Title: Homo sapiens ACSM2B (Acyl-coenzyme A synthetase ACSM2B, mitochondrial)

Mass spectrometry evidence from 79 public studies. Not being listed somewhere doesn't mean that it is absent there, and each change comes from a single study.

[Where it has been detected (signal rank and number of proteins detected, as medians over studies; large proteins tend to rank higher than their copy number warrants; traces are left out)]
kidney tubules — no. 49 of 5000 (1 study)
hepatocytes — no. 82 of 3500 (7 studies, 46 to 130)
liver spheroids — no. 90 of 3700 (2 studies, 54 to 130)
hepatocyte spheroids — no. 99 of 3200 (3 studies, 61 to 120)
primary hepatocytes — no. 130 of 4900 (3 studies, 96 to 190)
liver — no. 140 of 4700 (21 studies, middle half 100 to 250)
kidney — no. 140 of 2700 (10 studies, middle half 51 to 290)
HepaRG cells — no. 160 of 2200 (3 studies, 91 to 230)
kidney tubulointerstitium — no. 290 of 6800 (1 study)
kidney cortex — no. 320 of 4600 (2 studies, 210 to 430)
tubulointerstitium — no. 210 of 1300 (1 study)
metastatic pancreatic ductal adenocarcinoma tumor — no. 500 of 7000 (1 study)
glomeruli — no. 460 of 3400 (2 studies, 400 to 540)
glomerulus — no. 440 of 1800 (3 studies, 280 to 680)
UMRC-2 cells — no. 1600 of 2400 (1 study)
HepG2 cells — no. 3000 of 7700 (13 studies, middle half 2100 to 4300)
Huh7 cells (Homo sapiens with SARS coronavirus) — no. 3000 of 6500 (1 study)
bile duct — no. 3000 of 4600 (1 study)
Huh7 cells — no. 4100 of 7100 (2 studies, 3600 to 4700)
K562 cells — no. 4100 of 6200 (1 study)
Huh7 cells (Homo sapiens with MERS coronavirus) — no. 4700 of 6900 (1 study)
SW1463 cells — no. 5500 of 8600 (1 study)
MIA PaCa-2 cells — no. 5800 of 8600 (1 study)

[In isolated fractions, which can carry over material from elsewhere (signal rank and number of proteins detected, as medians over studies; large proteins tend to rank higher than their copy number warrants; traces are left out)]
liver, low-speed pellet — no. 62 of 3600 (1 study)
kidney tubulointerstitium, extracellular matrix-enriched fraction — no. 46 of 1500 (1 study)
glomerulus, cellular fraction — no. 97 of 2300 (1 study)
glomerulus, extracellular matrix-enriched fraction — no. 88 of 1100 (1 study)
kidney tubulointerstitium, cellular fraction — no. 130 of 2000 (1 study)
liver, mitochondria — no. 77 of 520 (1 study)
liver, RIPA-soluble fraction — no. 220 of 2200 (1 study)
liver, RIPA-insoluble fraction — no. 220 of 1600 (1 study)
liver, S9 fraction — no. 180 of 850 (1 study)
liver, microsomes — no. 510 of 3800 (1 study)

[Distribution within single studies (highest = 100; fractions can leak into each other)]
hepatocytes 100, Kupffer cells 5, hepatic stellate cells 1
HepG2 cells 100, HuH-1 cells 73, HLF cells 35, HuH-6 cells 34, down to SNU-387 cells 25
HepG2 cells 100, HuH-1 cells 73, HLF cells 34, Huh-6 cells 34, down to SNU-387 cells 24

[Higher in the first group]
gefitinib-resistant HCC827/GR vs parental HCC827, in human HCC827 lung adenocarcinoma cells: quantified only in GR resistant (n=3)
JMJD5 (KDM8) knockout vs wild type, in human HepG2 cells: 1.7x (n=3)
hepatocellular carcinoma vs intrahepatic cholangiocarcinoma on normal liver, in fresh-frozen tumour tissue from patients with liver or bile duct cancers: 9.1x (n=6)

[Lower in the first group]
middle-dose deoxynivalenol vs DMSO vehicle, in differentiated human HepaRG hepatocyte-like cells: 1.8x (n=4)
high-dose deoxynivalenol vs DMSO vehicle, in differentiated human HepaRG hepatocyte-like cells: 2.8x (n=4)
PRMT6 knockout vs none, both in JMJD5 knockout cells, in human HepG2 cells: 2x (n=3)
chromophobe renal cell carcinoma tumour vs adjacent healthy kidney tissue, in adjacent non-tumour kidney tissue from patients with chromophobe renal cell carcinoma: quantified only in healthy kidney (n=10)
diabetic kidney disease vs non-diseased kidney, in formalin-fixed paraffin-embedded kidney explant tissue from humans: 1.5x (n=5)
hepatocellular carcinoma tumor vs adjacent non-tumor tissue, in liver tissue from patients with hepatocellular carcinoma: 3.2x (n=124)
hepatocellular carcinoma tumor vs matched adjacent non-tumor tissue, in liver tissue of hepatocellular carcinoma patients: 6.3x (n=8)
lymphocyte-rich hepatocellular carcinoma vs adjacent normal tissue, in formalin-fixed paraffin-embedded liver tissue from patients with hepatocellular carcinoma: 2.4x (n=13)
severe alcohol-related hepatitis vs healthy liver, in RIPA-soluble protein fraction of human liver tissue: 3.7x (n=11)
alcohol-related cirrhosis vs healthy liver, in RIPA-soluble protein fraction of human liver tissue: 2.1x (n=11)
severe alcohol-related hepatitis vs healthy liver, in RIPA-insoluble protein fraction of human liver tissue: 3.2x (n=11)
severe alcohol-related hepatitis vs alcohol-related cirrhosis, in RIPA-insoluble protein fraction of human liver tissue: 1.6x (n=11)

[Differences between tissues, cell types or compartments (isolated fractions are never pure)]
hepatic stellate cells vs hepatocytes, in Homo sapiens: 1100x lower (n=3)
HepG2 cells vs PH5CH hepatocytes, in Homo sapiens: 3.7x higher (n=3)